Arabidopsis thaliana At2g21270 – ubiquitin fusion degradation 1 [AT2G21270]

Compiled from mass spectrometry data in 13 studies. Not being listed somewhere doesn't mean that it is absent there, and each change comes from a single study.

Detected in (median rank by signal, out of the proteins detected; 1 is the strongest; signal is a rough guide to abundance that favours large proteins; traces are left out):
root [#1600 of 7100 (2 studies, 1300 to 1900)]
seed [#800 of 1400 (1 study)]
seedling [#1600 of 4700 (5 studies, 1100 to 2400)]
leaf [#2100 of 3600 (2 studies, 1200 to 3000)]
leaf epidermis (Arabidopsis thaliana with Fusarium graminearum) [#2100 of 3600 (1 study)]
leaf epidermis [#2200 of 3700 (1 study)]

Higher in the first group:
nitrogen starvation vs control with nitrogen, in atg5 knockout — Arabidopsis thaliana plants — 1.8-fold (n=4)
nitrogen starvation vs control with nitrogen, in atg7 knockout — Arabidopsis thaliana plants — 1.9-fold (n=4)
nitrogen starvation vs control with nitrogen, in atg8 nine-gene mutant — Arabidopsis thaliana plants — 2.1-fold (n=4)

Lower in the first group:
72 h vs 48 h after imbibition — seeds of Arabidopsis thaliana Col-0 — 2.8-fold (n=3)
72 h white light vs 0 h (etiolated) — whole seedlings of Arabidopsis thaliana Col-0 grown 3 days in the dark — 2.3-fold (n=3)
96 h white light vs 0 h (etiolated) — whole seedlings of Arabidopsis thaliana Col-0 grown 3 days in the dark — 2.2-fold (n=3)

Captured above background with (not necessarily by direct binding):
BIN2-YFP-TurboID vs YFP-YFP-TurboID proximity labeling — transgenic Arabidopsis thaliana seedlings expressing TurboID fusions, grown 16 days on 14N or 15N medium — 13-fold (n=2)